Title: Bacillus subtilis yvgK, Uncharacterized protein YvgK

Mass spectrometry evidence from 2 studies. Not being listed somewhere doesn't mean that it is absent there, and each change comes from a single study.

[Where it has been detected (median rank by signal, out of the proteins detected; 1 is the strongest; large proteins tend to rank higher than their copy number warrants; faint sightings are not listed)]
* pellicle biofilm — no. 1700 of 2500 (1 study)

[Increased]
* 3% ethanol (60 min) vs untreated, in Bacillus subtilis PY79 wild-type cells: 1.5-fold (n=3)
* 20 h vs 8 h of biofilm growth, in pellicle biofilm of Bacillus subtilis NCIB 3610: 2.2-fold (n=3)
* 32 h vs 8 h of biofilm growth, in pellicle biofilm of Bacillus subtilis NCIB 3610: 2.2-fold (n=3)